# stau-1 (STAUfen (DsRNA binding protein) homolog), Caenorhabditis elegans

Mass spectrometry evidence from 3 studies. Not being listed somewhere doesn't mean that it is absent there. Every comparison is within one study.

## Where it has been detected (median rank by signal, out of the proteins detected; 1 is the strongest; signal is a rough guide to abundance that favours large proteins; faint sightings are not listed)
- young adult; rank 2600 of 5400 (1 study)
- whole animal; rank 3600 of 6000 (1 study)

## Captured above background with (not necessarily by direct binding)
- UV-crosslinked vs non-crosslinked oligo(dT) capture, wild type — oligo(dT) pull-downs from young adult wild-type Caenorhabditis elegans worms — 17x (n=2)
- UV-crosslinked vs non-crosslinked oligo(dT) capture, vhl-1(ok161) mutant — oligo(dT) pull-downs from young adult vhl-1(ok161) mutant Caenorhabditis elegans worms — 11x (n=2)